Q5XFZ0, UPF0711 protein C18orf21 homolog in Mus musculus

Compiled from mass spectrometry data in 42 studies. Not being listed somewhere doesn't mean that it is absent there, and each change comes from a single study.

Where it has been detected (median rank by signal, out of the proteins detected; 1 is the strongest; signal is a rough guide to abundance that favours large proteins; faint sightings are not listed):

- LM3 cells [rank 310 of 5800 (1 study)]
- immortalized bone marrow-derived macrophages [rank 2000 of 4600 (2 studies, 380 to 3600)]
- pluripotent stem cells [rank 2800 of 7000 (1 study)]
- naive CD4+ T cells [rank 2400 of 4500 (1 study)]
- ileum [rank 2800 of 6100 (1 study)]
- CGR8 cells [rank 2900 of 6000 (1 study)]
- microglia [rank 3700 of 7000 (1 study)]
- posterior presomitic mesoderm [rank 4300 of 7800 (1 study)]
- N9 microglia [rank 3900 of 6300 (1 study)]
- BMA3.1A7 cells [rank 3700 of 5500 (1 study)]
- NSC-34 cells [rank 4100 of 6300 (1 study)]
- CD8+ T cells [rank 4400 of 7100 (4 studies, 4000 to 4800)]
- BV-2 cells [rank 4700 of 8100 (1 study)]
- IMG microglial cells [rank 4700 of 7700 (2 studies, 4600 to 4700)]
- colon epithelium (Mus musculus with Citrobacter rodentium) [rank 4200 of 6300 (1 study)]
- B16-F10 cells [rank 4600 of 7400 (1 study)]
- embryonic stem cells [rank 4500 of 6800 (7 studies, 2500 to 4900)]
- spermatocytes [rank 4600 of 7000 (1 study)]
- embryonic fibroblasts [rank 5200 of 8500 (2 studies, 4900 to 5600)]
- somites [rank 5000 of 7500 (1 study)]
- anterior presomitic mesoderm [rank 5200 of 7500 (1 study)]
- blood progenitor cells [rank 5500 of 8300 (1 study)]
- testis [rank 5800 of 8600 (1 study)]

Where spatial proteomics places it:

- nucleus, non-chromatin [E14TG2a cells]

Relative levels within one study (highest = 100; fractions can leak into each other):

- microglia 100, BV-2 cells 56, cultured microglia 5

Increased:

- activated vs naive, in primary B cells from mouse lymph nodes: 3.1-fold (n=3)
- CRM12 C. rodentium-attached cells (6 dpi) vs uninfected, in EpCAM+ colonic epithelial cells sorted from distal colon of C57BL/6 mice: 1.4-fold (n=3)
- Pam3CSK4 priming then transfected Kdo2-lipid A vs untreated, in immortalized bone-marrow-derived macrophages from mice: quantified only in Primed + Kdo2 (n=3)
- wild-type Citrobacter rodentium infection vs uninfected, in intestinal epithelial cells isolated from the colon of mice: 1.4-fold (n=2)
- CGI-58 ASO vs control ASO, both on CDAHFD, in liver of mice fed a choline-deficient, L-amino acid-defined, high-fat diet: 1.6-fold (n=6)

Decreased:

- Myc knockout vs control, in splenic follicular B cells from mice, sorted and activated in culture with anti-IgM and IL-4 for 24 h: 1.7-fold (n=3)
- epiblast-like stem cells (72 h) vs 2iL ground state, in mouse E14Tg2a embryonic stem cells: quantified only in 2iL ground state (n=3)
- 2iL to serum/LIF for 1 day vs 2iL, in mouse E14Tg2a embryonic stem cells: quantified only in 2iL ground state (n=3)
- 2iL to serum/LIF for 3 days vs 2iL, in mouse E14Tg2a embryonic stem cells: quantified only in 2iL ground state (n=3)
- 96 h vs 0 h, in mouse embryonic stem cell-derived gastruloids: quantified only in 0 h (n=3)
- 4 weeks vs 1 week of age, in kidney of C57BL/6J mice: 2.3-fold (n=10)
- postnatal day 5 vs day 2, in oocytes isolated from mouse ovaries: 3.1-fold (n=6)
- zygotene vs leptotene spermatocytes, in sorted male germ cells from mouse testis: 1.7-fold (n=3)
- early diplotene vs late pachytene spermatocytes, in sorted male germ cells from mouse testis: 1.9-fold (n=3)

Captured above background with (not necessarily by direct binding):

- Klf2 pull-down vs control pull-down, in nuclear extracts of mouse embryonic stem cells incubated with beads: 4.1-fold (n=2, technical repeats)
- TAF3 reader-BASU pull-down vs nuclear BASU alone, in streptavidin pull-downs of nuclear lysates from mouse embryonic stem cells expressing BASU-tagged constructs: 3.2-fold (n=4)
- flow-sorted mitotic chromosomes vs mitotic lysate pellet, in mitotic lysate pellet of metaphase-arrested mouse E14Tg2a embryonic stem cells: 4.8-fold (n=3)